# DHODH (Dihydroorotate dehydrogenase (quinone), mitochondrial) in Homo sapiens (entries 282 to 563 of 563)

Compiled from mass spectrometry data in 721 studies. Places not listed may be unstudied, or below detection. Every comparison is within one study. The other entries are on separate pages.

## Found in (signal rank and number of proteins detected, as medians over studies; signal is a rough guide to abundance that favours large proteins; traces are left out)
A549-ACE2 cells (Homo sapiens with Severe acute respiratory syndrome coronavirus 2) [rank 3100 of 6000 (2 studies, 2500 to 3700)]
HPAF-II cells [rank 2800 of 4900 (1 study)]
skin fibroblasts [rank 3500 of 7300 (2 studies, 3200 to 3800)]
monocyte-derived macrophages [rank 3200 of 6300 (2 studies)]
vertebra [rank 3100 of 5700 (1 study)]
VCaP cells [rank 3200 of 6300 (2 studies, 3000 to 3500)]
T-REx-293 cells [rank 3400 of 7100 (2 studies, 3400 to 3500)]
skull [rank 2900 of 5100 (1 study)]
SW1990 cells [rank 3400 of 7000 (1 study)]
iPSC-derived astrocytes [rank 3400 of 6800 (4 studies, 2100 to 4700)]
LM3 cells [rank 3000 of 5300 (1 study)]
HLE-B3 cells [rank 2800 of 4600 (1 study)]
SH-SY5Y cells [rank 3700 of 8000 (10 studies, middle half 3500 to 4200)]
DU145 cells [rank 3300 of 6200 (2 studies, 3000 to 3500)]
iPSC-derived neurons [rank 3700 of 8100 (3 studies, 2400 to 5300)]
pancreas [rank 3300 of 6200 (3 studies, 2500 to 3500)]
entorhinal cortex [rank 2900 of 4800 (1 study)]
U937 cells [rank 3200 of 5800 (5 studies, 2200 to 3700)]
CD34+ bone marrow cells [rank 2700 of 4100 (1 study)]
A549 cells (Homo sapiens with Influenza A virus) [rank 3500 of 7100 (4 studies, 2300 to 4300)]
MDA-MB-231-LM2 cells [rank 3100 of 5600 (1 study)]
Caco-2 cells (Homo sapiens with Severe acute respiratory syndrome coronavirus 2) [rank 3000 of 5100 (4 studies, 1600 to 3000)]
MKL-1 cells (Homo sapiens with Merkel cell polyomavirus) [rank 2600 of 3900 (1 study)]
HAP1 cells [rank 3500 of 7100 (8 studies, middle half 3100 to 3700)]
induced pluripotent stem cells [rank 3700 of 7700 (14 studies, middle half 2800 to 4300)]
iPS cells [rank 3600 of 7100 (2 studies, 2800 to 4400)]
SW480 cells [rank 3500 of 6900 (7 studies, 2500 to 4600)]
SK-N-BE(2)-C cells [rank 2900 of 4700 (1 study)]
CD4+ CAR-T cells [rank 3000 of 5100 (1 study)]
SK-N-BE(2) cells [rank 3400 of 6600 (2 studies, 3200 to 3600)]
neural progenitor cells [rank 3400 of 6500 (4 studies, 640 to 4200)]
SEM cells [rank 3800 of 8100 (1 study)]
HEK293T cells [rank 3600 of 7100 (20 studies, middle half 3000 to 4100)]
451Lu cells [rank 2700 of 4000 (1 study)]
A549 cells (Homo sapiens with Influenza B virus) [rank 3100 of 5300 (1 study)]
IGROV1 cells [rank 3100 of 5200 (1 study)]
vertebra bone marrow [rank 3100 of 5400 (1 study)]
NIH:OVCAR-3 cells [rank 3000 of 4900 (1 study)]
colon goblet cells [rank 3500 of 6800 (1 study)]
KBM-7 cells [rank 3700 of 7500 (1 study)]
patient-derived glioblastoma cells [rank 2700 of 4100 (1 study)]
skin [rank 3100 of 5300 (2 studies, 2800 to 3500)]
CD8+ CAR-T cells [rank 3400 of 6400 (1 study)]
MDA-MB-468 cells [rank 3500 of 6700 (3 studies, 3000 to 4400)]
MelJuSo cells [rank 3100 of 5000 (2 studies, 1900 to 4200)]
SD-1 cells [rank 3300 of 5700 (1 study)]
intestinal organoid monolayers (Homo sapiens with microbial community) [rank 3500 of 6300 (1 study)]
cervical squamous cell carcinoma cells [rank 3500 of 6300 (1 study)]
liver metastasis [rank 3600 of 7000 (1 study)]
colon [rank 3300 of 5600 (2 studies, 2400 to 4100)]
melanoma [rank 3800 of 7400 (2 studies, 2700 to 4800)]
brain endothelial cells [rank 4000 of 8500 (1 study)]
HEK293 cells [rank 3700 of 7100 (26 studies, middle half 3000 to 4400)]
exocrine pancreas [rank 3600 of 6700 (1 study)]
RS4;11 cells [rank 3400 of 5800 (1 study)]
colon cancer cells [rank 3500 of 6100 (1 study)]
OVCAR-8 cells [rank 3500 of 6300 (2 studies, 3000 to 4000)]
foreskin fibroblasts [rank 4200 of 9000 (1 study)]
NCI-H292 cells [rank 3400 of 6000 (1 study)]
T-ALL cells [rank 3800 of 7500 (1 study)]
Jurkat cells [rank 3800 of 7500 (9 studies, middle half 3600 to 4500)]
colon mucosa [rank 3100 of 4900 (1 study)]
hepatic stellate cells [rank 3600 of 6400 (1 study)]
NCI-H929 cells [rank 4100 of 8500 (1 study)]
LX-2 cells [rank 3800 of 7300 (2 studies, 3400 to 4200)]
ES-2 cells [rank 3100 of 4800 (1 study)]
iPSC-derived neuronal cells [rank 3900 of 7600 (1 study)]
Panc-1 cells [rank 3400 of 5900 (3 studies, 3100 to 4300)]
MEL202 R625G-DEG cells [rank 4000 of 7900 (1 study)]
dermal lymphatic endothelial cells [rank 3100 of 4600 (1 study)]
pancreatic stellate cells [rank 2900 of 4200 (1 study)]
kidney endothelial cells [rank 4200 of 8500 (1 study)]
cerebral cortex [rank 3500 of 6100 (2 studies, 3300 to 3800)]
T2 cells [rank 3100 of 4700 (1 study)]
PC-3 cells [rank 4000 of 7500 (5 studies, 1800 to 4400)]
perirhinal cortex [rank 3200 of 4900 (1 study)]
naive T cells [rank 3400 of 5400 (1 study)]
oral squamous cell carcinoma [rank 3100 of 4600 (1 study)]
U1 cells (Homo sapiens with Human immunodeficiency virus 1) [rank 3700 of 6400 (1 study)]
Ewing sarcoma xenograft tumors (Homo sapiens with Mus musculus) [rank 3400 of 5600 (1 study)]
DAOY cells [rank 3900 of 7000 (1 study)]
A549 cells (Homo sapiens with Severe acute respiratory syndrome coronavirus 2) [rank 3600 of 6000 (2 studies, 3100 to 4000)]
DLD-1 cells [rank 4400 of 8900 (3 studies, 3500 to 4600)]
fibroblasts (Homo sapiens with Human betaherpesvirus 5) [rank 3800 of 6900 (1 study)]
A549-ACE2 cells (Homo sapiens with Severe acute respiratory syndrome-related coronavirus) [rank 3500 of 5700 (1 study)]
HPAC cells [rank 3700 of 6100 (1 study)]
H4 cells [rank 3400 of 5100 (1 study)]
A2780 cells [rank 3700 of 6100 (4 studies, 1300 to 4900)]
KURAMOCHI cells [rank 3300 of 5100 (1 study)]
Hep3B2.1-7 cells [rank 3800 of 6600 (1 study)]
liver sinusoidal endothelial cells [rank 3900 of 6800 (1 study)]
osteoblasts [rank 4000 of 7100 (1 study)]
microglia [rank 4000 of 7200 (1 study)]
induced hepatocytes [rank 3600 of 5900 (1 study)]
keratinocytes [rank 3300 of 4900 (1 study)]
Ewing sarcoma cells [rank 4100 of 7300 (1 study)]
BT-549 cells [rank 4000 of 7200 (2 studies, 3600 to 4400)]
OV81.2 cells [rank 4000 of 7200 (1 study)]
ovarian tumor [rank 4100 of 7300 (3 studies, 3800 to 4500)]
THP-1 macrophages (Homo sapiens with Vaccinia virus) [rank 4100 of 7200 (1 study)]
transplanted colon organoids [rank 3300 of 4700 (1 study)]
lung endothelial cells [rank 4400 of 8500 (1 study)]
NCI-H1568 cells [rank 4100 of 7200 (1 study)]
fibroblasts [rank 4100 of 7300 (3 studies, 2600 to 4700)]
pancreatic stroma [rank 3500 of 5300 (1 study)]
synovial fibroblasts [rank 3800 of 6000 (1 study)]
blood neutrophils [rank 3400 of 5000 (1 study)]
RCC4 cells [rank 3900 of 6300 (1 study)]
iPSC-derived midbrain progenitor cells [rank 4000 of 6700 (1 study)]
testis [rank 3700 of 5700 (1 study)]
prefrontal cortex [rank 4500 of 8500 (1 study)]
aortic endothelial cells [rank 4600 of 8600 (1 study)]
SCaBER cells [rank 3600 of 5400 (1 study)]
CaOV3 cells [rank 3500 of 5000 (1 study)]
LPS141 cells [rank 4100 of 6600 (1 study)]
D283 Med cells [rank 4900 of 9600 (1 study)]
UT-7 cells [rank 3800 of 5900 (1 study)]
memory T cells [rank 3700 of 5500 (1 study)]
stem cell-derived cerebral organoids [rank 3700 of 5600 (1 study)]
cortical organoids [rank 3900 of 6100 (1 study)]
temporal cortex [rank 3700 of 5300 (1 study)]
bone marrow mesenchymal stromal cells [rank 3900 of 5800 (1 study)]
colon organoids [rank 4400 of 7500 (1 study)]
cerebral organoids [rank 4400 of 7500 (3 studies, 4400 to 5200)]
cardiac endothelial cells [rank 4700 of 8400 (1 study)]
K029A cells [rank 4100 of 6600 (1 study)]
COR-L24 cells [rank 4700 of 8500 (1 study)]
lung tumor [rank 4200 of 6800 (2 studies, 4000 to 4400)]
LS174T cells [rank 4000 of 6000 (1 study)]
umbilical vein endothelial cells [rank 4200 of 6700 (1 study)]
dermal fibroblasts [rank 4400 of 7100 (2 studies, 3500 to 5200)]
SK-N-BE(2) cells (Homo sapiens with Human alphaherpesvirus 3) [rank 3900 of 5600 (1 study)]
Mast97 cells [rank 4900 of 8700 (1 study)]
liver endothelial cells [rank 4800 of 8400 (1 study)]
iPSC-derived dopaminergic neurons [rank 4900 of 8800 (1 study)]
cancer cell lines [rank 4400 of 6900 (2 studies, 3900 to 4800)]
pancreatic tumor [rank 4800 of 8200 (2 studies, 4000 to 5600)]
cholangiocytes [rank 4600 of 7500 (1 study)]
retinal pigment epithelium [rank 4500 of 7100 (1 study)]
MM6 cells [rank 4100 of 5900 (1 study)]
hESC-derived organoids [rank 4500 of 7200 (1 study)]
Mono-Mac-6 cells [rank 4100 of 6000 (1 study)]
blood outgrowth endothelial cells [rank 4900 of 8300 (1 study)]
hTERT RPE-1 cells [rank 4700 of 7800 (2 studies, 3700 to 5800)]
SNU-423 cells [rank 4400 of 6600 (1 study)]
HUVEC [rank 5100 of 8900 (2 studies, 4800 to 5400)]
LM2 cells [rank 4600 of 7400 (1 study)]
ARPE-19 cells [rank 5000 of 8300 (1 study)]
renal proximal tubular epithelial cells [rank 4700 of 7500 (1 study)]
iPSC-derived neural cells [rank 5000 of 8300 (1 study)]
enteroids [rank 4300 of 6300 (1 study)]
breast [rank 4700 of 7300 (1 study)]
HFFF2 cells [rank 4500 of 6700 (1 study)]
skin organoid epidermis [rank 4600 of 7100 (1 study)]
medulloblastoma [rank 4700 of 7200 (1 study)]
fibroblasts (Homo sapiens with Murine respirovirus) [rank 4800 of 7300 (1 study)]
NCI-H660 cells [rank 5400 of 9500 (1 study)]
embryoid bodies [rank 4800 of 7200 (1 study)]
KCNR cells [rank 5200 of 8700 (1 study)]
renal proximal tubular epithelial cells (Homo sapiens with BK polyomavirus) [rank 4900 of 7500 (1 study)]
HFFF-TERT fibroblasts (Homo sapiens with Human betaherpesvirus 5) [rank 4800 of 7000 (2 studies, 4300 to 5200)]
lymphoma cell lines [rank 5500 of 9100 (1 study)]
MAST109 cells [rank 5500 of 8700 (1 study)]
urothelial cells [rank 5200 of 7500 (1 study)]
lentoid bodies [rank 5700 of 8700 (1 study)]
HEK293 Flp-In cells [rank 5600 of 8400 (1 study)]
head and neck squamous cell carcinoma tumor [rank 6200 of 9200 (1 study)]

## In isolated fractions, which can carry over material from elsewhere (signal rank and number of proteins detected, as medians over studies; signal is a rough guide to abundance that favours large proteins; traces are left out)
SHEP21N cells, membranes [rank 200 of 3200 (1 study)]
K562 cells, mitochondria [rank 210 of 3100 (1 study)]
HCT116 cells, mitochondria [rank 230 of 2700 (1 study)]
P493-6 cells, membranes [rank 320 of 2700 (1 study)]
HCT116 cells, membranes [rank 350 of 2400 (1 study)]
lung adenocarcinoma cell lines, membranes [rank 430 of 2200 (1 study)]
HEK293 cells, mitochondria [rank 910 of 6900 (3 studies, 600 to 1700)]
U2OS cells, mitochondria-enriched membranes [rank 730 of 3900 (1 study)]
induced pluripotent stem cells, mitochondria-enriched membranes [rank 690 of 3300 (1 study)]
SH-SY5Y cells, mitochondria [rank 670 of 3000 (1 study)]
U2OS cells, mitochondrial membranes [rank 750 of 3600 (1 study)]
HAP1 cells, mitochondria [rank 680 of 2700 (1 study)]
MDA-MB-231 cells, membranes [rank 860 of 4300 (1 study)]
metastatic melanoma tissue, extracellular vesicles [rank 1100 of 6000 (1 study)]
HEK293T cells, mitochondria [rank 790 of 2700 (2 studies, 780 to 800)]
LNCaP cells, extracellular vesicles [rank 1100 of 3800 (1 study)]
HCT116 cells, nucleus [rank 1200 of 4700 (1 study)]
PC-3 cells, extracellular vesicles [rank 1100 of 3600 (1 study)]
retinal pigment epithelium, mitochondria-enriched fraction [rank 1200 of 4100 (1 study)]
SH-SY5Y cells, plasma membrane [rank 1300 of 4600 (1 study)]
SK-N-AS cells, plasma membrane [rank 1300 of 4400 (1 study)]
SK-N-BE(2)-C cells, plasma membrane [rank 1400 of 4900 (1 study)]
glioblastoma cells, mitochondria-associated membranes [rank 2100 of 7500 (1 study)]

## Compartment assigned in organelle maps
mitochondrion [U2OS cells, NCI-H1568 cells, NCI-H1975 cells, NCI-H2009 cells, NCI-H727 cells, Flp-In 293 cells, MRC-5 cells, fibroblasts, liver, HEK293 cells, SGBS adipocytes, THP-1 cells, iNeurons, A549 cells]

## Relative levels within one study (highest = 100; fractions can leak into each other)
BT-20 cells 100, SUM149PT cells 86, T47D cells 73, MCF7 cells 67, down to MDA-MB-157 cells 48
RKO cells 100, HT-29 cells 50, induced pluripotent stem cells 42
SKM-1 cells 100, PLB-985 cells 77, ML-2 cells 77, OCI-AML3 cells 66, down to Mono-Mac-6 cells 20
A375 cells 100, SK-MEL-1 cells 83, G-361 cells 76, RPMI-7951 cells 67, down to SK-MEL-3 cells 27
SU.86.86 cells 100, KYSE-270 cells 88, TT cells 43, COR-L24 cells 13
adipocytes 100, white adipose tissue 51, stromal vascular fraction 39
HepG2 cells 100, HuH-1 cells 77, PLC/PRF/5 cells 63, PH5CH hepatocytes 59, down to SNU-387 cells 17
NCI-H2030 cells 100, SK-MEL-147 cells 89, BLM cells 71, K562 cells 70, down to LPS141 cells 32
AsPC-1 cells 100, MIA PaCa-2 cells 38, PANC-1 cells 36, SW1990 cells 33, down to HPAC cells 27
LNCaP cells 100, MCF7 cells 36, RKO cells 34, K562 cells 24, down to HEK293 cells 4
HepG2 cells 100, PH5CM-LTb1 cells 85, HuH-1 cells 78, PH5CH-LTm cells 72, down to SNU-387 cells 17
NOMO-1 cells 100, K562 cells 56, MOLM-16 cells 39
fractions of MDA-MB-231 cells: motile vesicles 100, blebbisomes 98, large extracellular vesicles 45, small extracellular vesicles 1

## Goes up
human 22Rv1 prostate cancer cells vs human RWPE-1 benign prostate epithelial cells; 22Rv1 prostate cancer cells vs benign RWPE-1 cells, both in MEM: 1.6-fold (n=3)
human ASC/TERT1 adipose-derived mesenchymal stem cells carrying an empty vector; osteogenic induction for 14 days vs growth medium (day 0), mock control cells: 2.3-fold (n=3)
primary B cells isolated from human peripheral blood and cultured; EBV infection (4 days) vs uninfected: 1.6-fold (n=3)
human bone marrow-derived mesenchymal stromal cells expanded in culture; adipogenic differentiation (14 days) vs undifferentiated: 4.4-fold (n=5)
adipocytes differentiated in culture from stromal vascular fraction cells of human subcutaneous adipose tissue; rosiglitazone vs solvent control: 4.5-fold (n=7)
laser-microdissected epithelial cells from human fallopian tube lesions and high-grade serous carcinoma; STIL vs FOXJ1-negative epithelium: 1.7-fold (n=8)
human HEK293 cells; MFN2-FLAG re-expression vs MFN2 knockout: 1.9-fold (n=5)
human HEK293 cells; SDHA knockout vs control: 2-fold (n=3)
human HFF-1 foreskin fibroblasts; HCMV infection (72 h) vs mock, in wild-type cells: 1.9-fold (n=4)
human Huh7 hepatoma cells; MERS-CoV infection (24 h) vs mock: 1.4-fold (n=3)
H9 human embryonic stem cells differentiating into induced neurons by NGN2 induction; day 8 vs day 0 of neuronal differentiation: 1.3-fold (n=2)
human K029A melanoma cells; chronic BRAF-inhibitor resistant vs parental, both DMSO-treated: 1.6-fold (n=3)
RIPA-soluble protein fraction of human liver tissue; severe alcohol-related hepatitis vs healthy liver: 1.5-fold (n=11)
human LNCaP prostate cancer cells vs human RWPE-1 benign prostate epithelial cells; LNCaP prostate cancer cells vs benign RWPE-1 cells, both in MEM: 4.9-fold (n=3)
human LNCaP cells; compound T (48 h) vs DMSO: 1.5-fold (n=3)
human MDA-MB-231 triple-negative breast cancer cells; cisplatin-resistant vs cisplatin-sensitive: 2.1-fold (n=3)
WHO grade I meningioma tumour tissue from patients; formalin-fixed paraffin-embedded vs fresh frozen preservation: 1.6-fold (n=8)
human OMM2.5 uveal melanoma cells expressing Cas9 with a doxycycline-inducible CDS2 sgRNA; doxycycline-induced CDS2 knockout vs DMSO vehicle: 1.4-fold (n=3)
human ReNcell neural stem cells differentiated into neurons; day 18 vs day 0 of neuronal induction, 2D culture: 1.8-fold (n=2)
human ReNcell neural stem cells differentiated into neurons; day 18 vs day 0 of neuronal induction, 3D culture: 1.3-fold (n=2)
human SH-SY5Y neuroblastoma cells; retinoic acid in 10% FBS for 6 days vs undifferentiated: 2.1-fold (n=3)
human SH-SY5Y neuroblastoma cells; retinoic acid then retinoic acid plus TPA in 10% FBS for 6 days vs undifferentiated: 1.5-fold (n=3)
human SH-SY5Y neuroblastoma cells; differentiation for 10 days vs undifferentiated, wild type: 1.5-fold (n=3)
vastus lateralis skeletal muscle of adult men; long-term endurance training vs untrained, in men: 1.5-fold (n=9)
vastus lateralis skeletal muscle of adult women; long-term endurance training vs untrained, in women: 1.4-fold (n=8)
human SW620 colorectal adenocarcinoma cells vs human SW480 colorectal adenocarcinoma cells; SW620 vs SW480 cells: 2.1-fold (n=3)
in vitro stimulated primary human T cells; chronic vs acute stimulation at day 6: 1.6-fold (n=3)
in vitro stimulated primary human T cells; chronic vs acute stimulation at day 8: 2.7-fold (n=3)
PMA-differentiated human THP-1 macrophages; MVA infection (12 h) vs mock-infected (12 h): 1.5-fold (n=2)
PMA-differentiated human THP-1 macrophages; MVA infection with cytosine arabinoside (12 h) vs mock-infected (12 h): 1.4-fold (n=2)
human UM-Chor1 chordoma cells expressing Cas9; TBXT-inhibiting DARPin D4 vs control DARPin E3_5, both with non-targeting sgRNA: 1.6-fold (n=3)
human UM-Chor1 chordoma cells expressing Cas9; TBXT-inhibiting DARPin D4 vs control DARPin E3_5, both with IGFBP3 knockout: 1.6-fold (n=3)

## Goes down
human A375 melanoma cells; riboflavin-deficient vs 1 µM riboflavin medium, 96 h: 1.7-fold (n=5)
human A375 melanoma cells; riboflavin-deficient vs 1 µM riboflavin medium, 144 h: 1.9-fold (n=5)
human A549 cells; NS1 G184R vs NS1 G184 virus (F103/M106 background): 1.7-fold (n=6)
surgically resected breast tissue from patients with triple-negative breast cancer; triple-negative breast tumor vs matched adjacent non-tumor tissue: 1.7-fold (n=9)
human BT-549 breast cancer cells vs human MCF-10A breast epithelial cells; BT-549 triple-negative breast cancer cells vs non-tumorigenic MCF-10A cells: 3.4-fold (n=9)
human cerebral organoids derived from stem cells; day 70 vs day 0 of differentiation: 1.5-fold (n=4)
colorectal carcinoma tissue vs colorectal adenoma tissue; colorectal cancer vs adenoma: 1.7-fold (n=30)
10-week cortical organoids differentiated from human induced pluripotent stem cells vs human induced pluripotent stem cells (UCLiOO017-A-1 line); cortical organoids (BrainPhys medium) vs undifferentiated iPSCs: 1.7-fold (n=3)
human FreeStyle 293-F (HEK293) suspension cells; AAV5 triple transfection (72 h) vs mock transfection: 2.5-fold (n=3)
human HEK293 cells; MFN2 knockout vs wild type: 1.9-fold (n=5)
human HEK293T cells; chronic heat stress 39 °C for 4 days vs 37 °C, Hsp90α knockout: 1.9-fold (n=3)
hepatic progenitor cells (day 9 of differentiation) derived from human embryonic stem cells; HNF4A DNA-binding domain deletion vs wild type, at day 9: 1.6-fold (n=4)
immature hepatocytes (day 16 of differentiation) derived from human embryonic stem cells; HNF4A DNA-binding domain deletion vs wild type, at day 16: 2.4-fold (n=4)
human HL-60 acute myeloid leukemia cells; venetoclax-azacitidine resistant subline vs parental: 1.6-fold (n=4)
human HT-29 colorectal adenocarcinoma cells; 25 µM mitragynine (24 h) vs DMSO vehicle: 2.1-fold (n=5)
human HT-29 colorectal adenocarcinoma cells; 50 µM mitragynine (24 h) vs DMSO vehicle: 2-fold (n=5)
human iPSC-derived endothelial cells vs human induced pluripotent stem cells; iPSC-derived endothelial cells (day 21) vs undifferentiated iPSCs: 2.2-fold (n=3)
human induced pluripotent stem cells differentiated into keratinocytes in culture; day 17 of differentiation vs day 0: 1.6-fold (n=5)
human KOLF2.1J iPSCs differentiated into neurons in culture; day 28 of neuronal differentiation vs undifferentiated iPSCs: 1.9-fold (n=5)
human Ff-I01 iPSCs differentiated into hepatocyte-like cells in 2D culture; day 11 of differentiation vs day 0 iPSCs: 1.4-fold (n=3)
human Ff-I01 iPSCs differentiated into hepatocyte-like cells in 2D culture; day 21 of differentiation vs day 0 iPSCs: 1.4-fold (n=3)
human LUHMES cells differentiated towards neurons in culture; day 15 of differentiation vs day 0, wild type: 2.4-fold (n=3)
membrane proteins from human lung adenocarcinoma cell lines; CL1-5 cell line vs CL1-0 cell line: 2.5-fold (n=3)
human MCF10A cells; TGF-β1 (10 days) vs untreated: 1.7-fold (n=2)
human MCF-7 breast cancer cells; Melbourne Medium vs conventional DMEM, both in 2D culture: 1.5-fold (n=4)
human MDA-MB-231 breast cancer cells vs human MCF-10A breast epithelial cells; MDA-MB-231 triple-negative breast cancer cells vs non-tumorigenic MCF-10A cells: 2.9-fold (n=9)
human PC3 prostate cancer cells vs human RWPE-1 benign prostate epithelial cells; PC3 prostate cancer cells vs benign RWPE-1 cells, both in MEM: 1.8-fold (n=3)
human U1 promonocytic cells latently infected with HIV-1; prostratin vs untreated: 1.3-fold (n=3)

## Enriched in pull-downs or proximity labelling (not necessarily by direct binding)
anti-FLAG pull-downs from human cultured cells; COX4-Flag pull-down vs COA7 knockout control: 8.5-fold (n=3)
anti-FLAG pull-downs from human HEK293 cells; COX4-FLAG pull-down vs untagged control: quantified only in COX4-FLAG WT (n=3)
anti-His pull-downs from human HEK293T Flp-In T-REx cells after DSP cross-linking and digitonin lysis; AFG3L2-His pull-down vs cells without His-tagged bait: 11-fold (n=4)
anti-His pull-downs from human HEK293T Flp-In T-REx cells after DSP cross-linking and digitonin lysis; AFG3L2 E408Q-His pull-down vs cells without His-tagged bait: 7.7-fold (n=4)

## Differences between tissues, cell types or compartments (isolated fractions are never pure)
Homo sapiens; primary adipocytes vs stromal vascular fraction: 2.3-fold higher (n=7)
extracellular vesicles isolated by density gradient from postmortem brain tissue of individuals with Alzheimer's disease; density fraction 7 (mitochondria-enriched EVs) vs fraction 4 (endo-lysosomal-enriched EVs): 4.3-fold higher (n=8)
Homo sapiens CD4+ T cells; membrane/organelle fraction vs cytosol, resting cells: 4-fold higher (n=3)
cortical brain tissue of healthy adult humans; isolated cerebral vessels vs bulk cortical tissue: 2.4-fold higher (n=4)
Homo sapiens; immortalized HCMEC/D3 cells vs primary HBMVEC: 1.6-fold higher (n=3)
Homo sapiens; HCT116 vs HCT15 cells, both with BSA vehicle: 3-fold higher (n=6)
human HEK293T cells expressing cleavable epitope-tagged REEP5; microsomes vs cell lysate: 1.5-fold lower (n=3)
human HEK293T cells expressing cleavable epitope-tagged SEC61b; microsomes vs cell lysate: 1.4-fold lower (n=3)
Homo sapiens; hepatic stellate cells vs hepatocytes: 4.5-fold lower (n=3)
Homo sapiens; HepG2 cells vs PH5CH hepatocytes: 1.6-fold higher (n=3)
human heart tissue biopsies from patients undergoing mitral valve surgery; left atrium vs left ventricle: 2-fold lower (n=3)
Homo sapiens; liver sinusoidal endothelial cells vs hepatocytes: 7.3-fold lower (n=3)
extracellular vesicles from human MDA-MB-231 breast cancer cells; MoVes vs small EVs: 140-fold higher (n=3)
Homo sapiens; RKO cells vs iPSCs: 2.3-fold higher (n=3)